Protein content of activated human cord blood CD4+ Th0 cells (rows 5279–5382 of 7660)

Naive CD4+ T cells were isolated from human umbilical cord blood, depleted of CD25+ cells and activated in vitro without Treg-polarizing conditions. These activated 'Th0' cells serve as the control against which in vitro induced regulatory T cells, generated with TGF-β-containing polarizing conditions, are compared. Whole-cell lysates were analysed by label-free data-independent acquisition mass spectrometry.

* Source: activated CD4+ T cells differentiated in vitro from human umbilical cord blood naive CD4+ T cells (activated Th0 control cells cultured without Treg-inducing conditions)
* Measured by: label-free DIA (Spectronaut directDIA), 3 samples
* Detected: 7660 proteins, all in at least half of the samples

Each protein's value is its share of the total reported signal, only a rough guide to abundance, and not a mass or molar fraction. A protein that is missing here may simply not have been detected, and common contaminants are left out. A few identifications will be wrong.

5279. GSDMD, Gasdermin-D [P57764]	4 ppm
5280. TNFAIP8, Tumor necrosis factor alpha-induced protein 8 [O95379]	4 ppm
5281. NUF2, Kinetochore protein Nuf2 [Q9BZD4]	4 ppm
5282. LPXN, Leupaxin [O60711]	4 ppm
5283. OVCA2, Esterase OVCA2 [Q8WZ82]	4 ppm
5284. DUSP23, Dual specificity protein phosphatase 23 [Q9BVJ7]	4 ppm
5285. PTGER4, Prostaglandin E2 receptor EP4 subtype [P35408]	4 ppm
5286. FLYWCH1, FLYWCH-type zinc finger-containing protein 1 [Q4VC44]	4 ppm
5287. DNMT3B, DNA (cytosine-5)-methyltransferase 3B [Q9UBC3]	4 ppm
5288. TTC5, Tetratricopeptide repeat protein 5 [Q8N0Z6]	4 ppm
5289. ACY1, Aminoacylase-1 [Q03154]	4 ppm
5290. CNNM2, Metal transporter CNNM2 [Q9H8M5]	4 ppm
5291. SLC9A8, Sodium/hydrogen exchanger 8 [Q9Y2E8]	4 ppm
5292. NAE1, NEDD8-activating enzyme E1 regulatory subunit [Q13564]	4 ppm
5293. SARDH, Sarcosine dehydrogenase, mitochondrial [Q9UL12]	4 ppm
5294. PARP4, Protein mono-ADP-ribosyltransferase PARP4 [Q9UKK3]	4 ppm
5295. MR1, Major histocompatibility complex class I-related protein 1 [Q95460]	4 ppm
5296. ZBTB33, Transcriptional regulator Kaiso [Q86T24]	4 ppm
5297. FAM234A, Protein FAM234A [Q9H0X4]	4 ppm
5298. AAK1, AP2-associated protein kinase 1 [Q2M2I8]	4 ppm
5299. EXOC3, Exocyst complex component 3 [O60645]	4 ppm
5300. PKD2, Polycystin-2 [Q13563]	4 ppm
5301. BRD9, Bromodomain-containing protein 9 [Q9H8M2]	4 ppm
5302. MAP2K7, Dual specificity mitogen-activated protein kinase kinase 7 [O14733]	3.9 ppm
5303. CIAO1, Probable cytosolic iron-sulfur protein assembly protein CIAO1 [O76071]	3.9 ppm
5304. MLLT10, Protein AF-10 [P55197]	3.9 ppm
5305. HPX, Hemopexin [P02790]	3.9 ppm
5306. HDHD2, Haloacid dehalogenase-like hydrolase domain-containing protein 2 [Q9H0R4]	3.9 ppm
5307. PIEZO1, Piezo-type mechanosensitive ion channel component 1 [Q92508]	3.9 ppm
5308. TRAPPC2L, Trafficking protein particle complex subunit 2-like protein [Q9UL33]	3.9 ppm
5309. ZC3H11B, Zinc finger CCCH domain-containing protein 11B [A0A1B0GTU1]	3.9 ppm
5310. SPART, Spartin [Q8N0X7]	3.9 ppm
5311. RSRC2, Arginine/serine-rich coiled-coil protein 2 [Q7L4I2]	3.9 ppm
5312. CAST, Calpastatin [P20810]	3.9 ppm
5313. C9orf78, Splicing factor C9orf78 [Q9NZ63]	3.9 ppm
5314. RBIS, Ribosomal biogenesis factor [Q8N0T1]	3.9 ppm
5315. ZDHHC3, Palmitoyltransferase ZDHHC3 [Q9NYG2]	3.9 ppm
5316. ADO, 2-aminoethanethiol dioxygenase [Q96SZ5]	3.9 ppm
5317. COMMD10, COMM domain-containing protein 10 [Q9Y6G5]	3.9 ppm
5318. SLC35A1, CMP-sialic acid transporter [P78382]	3.9 ppm
5319. HERC4, Probable E3 ubiquitin-protein ligase HERC4 [Q5GLZ8]	3.9 ppm
5320. MSL3, MSL complex subunit 3 [Q8N5Y2]	3.9 ppm
5321. HYCC2, Hyccin 2 [Q8IXS8]	3.9 ppm
5322. HSP90AA5P, Putative heat shock protein HSP 90-alpha A5 [Q58FG0]	3.9 ppm
5323. USP24, Ubiquitin carboxyl-terminal hydrolase 24 [Q9UPU5]	3.9 ppm
5324. IRF9, Interferon regulatory factor 9 [Q00978]	3.9 ppm
5325. TADA1, Transcriptional adapter 1 [Q96BN2]	3.9 ppm
5326. FAM91A1, Protein FAM91A1 [Q658Y4]	3.9 ppm
5327. MED13, Mediator of RNA polymerase II transcription subunit 13 [Q9UHV7]	3.8 ppm
5328. ZNF609, Zinc finger protein 609 [O15014]	3.8 ppm
5329. NEMF, Ribosome quality control complex subunit NEMF [O60524]	3.8 ppm
5330. TAF8, Transcription initiation factor TFIID subunit 8 [Q7Z7C8]	3.8 ppm
5331. TDP2, Tyrosyl-DNA phosphodiesterase 2 [O95551]	3.8 ppm
5332. PACC1, Proton-activated chloride channel [Q9H813]	3.8 ppm
5333. RBFOX2/RBFOX1, RNA binding protein fox-1 homolog 2 [O43251]	3.8 ppm
5334. TCEANC2, Transcription elongation factor A N-terminal and central domain-containing protein 2 [Q96MN5]	3.8 ppm
5335. EXOC7, Exocyst complex component 7 [Q9UPT5]	3.8 ppm
5336. ZKSCAN1, Zinc finger protein with KRAB and SCAN domains 1 [P17029]	3.8 ppm
5337. RPP14, Ribonuclease P protein subunit p14 [O95059]	3.8 ppm
5338. URI1, Unconventional prefoldin RPB5 interactor 1 [O94763]	3.8 ppm
5339. FHIP2A, FHF complex subunit HOOK interacting protein 2A [Q5W0V3]	3.8 ppm
5340. PIMREG, Protein PIMREG [Q9BSJ6]	3.8 ppm
5341. TAB1, TGF-beta-activated kinase 1 and MAP3K7-binding protein 1 [Q15750]	3.8 ppm
5342. AAGAB, Alpha- and gamma-adaptin-binding protein p34 [Q6PD74]	3.8 ppm
5343. IBTK, Inhibitor of Bruton tyrosine kinase [Q9P2D0]	3.8 ppm
5344. MYD88, Myeloid differentiation primary response protein MyD88 [Q99836]	3.8 ppm
5345. GPAT3, Glycerol-3-phosphate acyltransferase 3 [Q53EU6]	3.8 ppm
5346. ZNF701, Zinc finger protein 701 [Q9NV72]	3.8 ppm
5347. P2RX7, P2X purinoceptor 7 [Q99572]	3.8 ppm
5348. CRAMP1, Protein cramped-like [Q96RY5]	3.8 ppm
5349. LSM11, U7 snRNA-associated Sm-like protein LSm11 [P83369]	3.8 ppm
5350. MFSD3, Major facilitator superfamily domain-containing protein 3 [Q96ES6]	3.8 ppm
5351. CCDC77, Coiled-coil domain-containing protein 77 [Q9BR77]	3.8 ppm
5352. ALAD, Delta-aminolevulinic acid dehydratase [P13716]	3.8 ppm
5353. PEX2, Peroxisome biogenesis factor 2 [P28328]	3.8 ppm
5354. ENO3, Beta-enolase [P13929]	3.8 ppm
5355. COQ4, Ubiquinone biosynthesis protein COQ4 homolog, mitochondrial [Q9Y3A0]	3.8 ppm
5356. RAP2A, Ras-related protein Rap-2a [P10114]	3.8 ppm
5357. DIP2B, Disco-interacting protein 2 homolog B [Q9P265]	3.8 ppm
5358. ZBED4, Zinc finger BED domain-containing protein 4 [O75132]	3.8 ppm
5359. MNT, Max-binding protein MNT [Q99583]	3.8 ppm
5360. ZWINT, Outer kinetochore KNL1 complex subunit ZWINT [O95229]	3.8 ppm
5361. GDAP2, Ganglioside-induced differentiation-associated protein 2 [Q9NXN4]	3.8 ppm
5362. SPAG7, Sperm-associated antigen 7 [O75391]	3.8 ppm
5363. RIOK2, Serine/threonine-protein kinase RIO2 [Q9BVS4]	3.8 ppm
5364. IGFBP2, Insulin-like growth factor-binding protein 2 [P18065]	3.8 ppm
5365. POC1B, POC1 centriolar protein homolog B [Q8TC44]	3.8 ppm
5366. RNF126, E3 ubiquitin-protein ligase RNF126 [Q9BV68]	3.8 ppm
5367. CCNL2, Cyclin-L2 [Q96S94]	3.8 ppm
5368. RIOK1, Serine/threonine-protein kinase RIO1 [Q9BRS2]	3.8 ppm
5369. TRAV12-2, T cell receptor alpha variable 12-2 [A0A075B6T6]	3.8 ppm
5370. TOPORS, E3 ubiquitin-protein ligase Topors [Q9NS56]	3.8 ppm
5371. UPF3A, Regulator of nonsense transcripts 3A [Q9H1J1]	3.8 ppm
5372. MBOAT1, Membrane-bound glycerophospholipid O-acyltransferase 1 [Q6ZNC8]	3.8 ppm
5373. SERPINE2, Glia-derived nexin [P07093]	3.7 ppm
5374. TMTC3, Protein O-mannosyl-transferase TMTC3 [Q6ZXV5]	3.7 ppm
5375. SPAG9, C-Jun-amino-terminal kinase-interacting protein 4 [O60271]	3.7 ppm
5376. SNX13, Sorting nexin-13 [Q9Y5W8]	3.7 ppm
5377. SLC39A3, Zinc transporter ZIP3 [Q9BRY0]	3.7 ppm
5378. SLFN11, Schlafen family member 11 [Q7Z7L1]	3.7 ppm
5379. SMS, Spermine synthase [P52788]	3.7 ppm
5380. TAF13, Transcription initiation factor TFIID subunit 13 [Q15543]	3.7 ppm
5381. SLC39A7, Zinc transporter SLC39A7 [Q92504]	3.7 ppm
5382. UBE3A, Ubiquitin-protein ligase E3A [Q05086]	3.7 ppm